# Large ribosomal subunit protein P2 (RpLP2) in Drosophila melanogaster [P05389]

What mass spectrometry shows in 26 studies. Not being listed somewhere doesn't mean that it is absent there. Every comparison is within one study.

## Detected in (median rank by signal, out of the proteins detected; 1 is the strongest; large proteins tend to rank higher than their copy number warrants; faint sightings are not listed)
prepupa: no. 28 of 6900 (1 study)
embryo: no. 47 of 1600 (1 study)
whole body: no. 120 of 3100 (3 studies, 55 to 380)
larva: no. 190 of 5100 (2 studies, 7 to 380)
S2 cells (Drosophila melanogaster with Cricket paralysis virus): no. 120 of 1400 (1 study)
S2 cells: no. 140 of 1400 (1 study)
testis: no. 390 of 5700 (1 study)
flight muscle: no. 260 of 2200 (1 study)
male accessory gland: no. 230 of 1500 (1 study)
head: no. 420 of 4600 (4 studies, 100 to 790)
S2R+ cells: no. 430 of 4200 (1 study)
preblastoderm embryo extract: no. 500 of 2500 (1 study)
female reproductive tract: no. 440 of 1700 (1 study)
trachea: no. 350 of 700 (1 study)
midgut: no. 530 of 1400 (3 studies, 400 to 560)

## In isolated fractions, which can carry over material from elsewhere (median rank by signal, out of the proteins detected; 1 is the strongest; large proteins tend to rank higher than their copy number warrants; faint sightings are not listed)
Kc167 cells, nucleus: no. 15 of 3600 (1 study)
L2-4 cells, final pellet: no. 40 of 3300 (1 study)
L2-4 cells, chromatin: no. 52 of 3400 (1 study)
L2-4 cells, cytoplasm: no. 54 of 3300 (1 study)
embryo, nucleus: no. 72 of 3600 (1 study)
L2-4 cells, membranes: no. 76 of 3900 (1 study)
L2-4 cells, soluble nuclear extract: no. 79 of 3800 (1 study)
brain, mitochondria: no. 140 of 2000 (1 study)
S2 cells, lipid droplets: no. 250 of 4100 (1 study)

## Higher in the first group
POLγ exonuclease-deficient mtDNA mutator vs tamas wild-type control — fat body of third instar Drosophila melanogaster larvae — 1.6× (n=4)
heterozygous dilp1 mutation vs mtDNA mutator alone — whole third instar Drosophila melanogaster larvae — 1.5× (n=4)

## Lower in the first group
Fl(2)d knockdown vs lacZ control knockdown — Drosophila S2R+ cells — 1.7× (n=4)

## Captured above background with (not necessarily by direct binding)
GFP-Aub pull-down in oskar mutant embryos vs GFP alone — anti-GFP pull-downs from 0-2 h Drosophila melanogaster embryos expressing cytoplasmic GFP — 3.7× (n=4)
FLAG-HA-dSetDB1 pull-down vs control pull-down — anti-FLAG pull-downs from nuclear extracts of Drosophila melanogaster early embryos — 4.1× (n=3)
catalytic-dead FLAG-HA-dSetDB1 pull-down vs control pull-down — anti-FLAG pull-downs from nuclear extracts of Drosophila melanogaster early embryos — 3.2× (n=3)
HA-LUBEL 1-872 pull-down vs LacZ control — anti-HA pull-downs from body-wall carcass of third-instar Drosophila melanogaster larvae expressing the transgene in muscle (Mef2-GAL4) — 4.6× (n=2)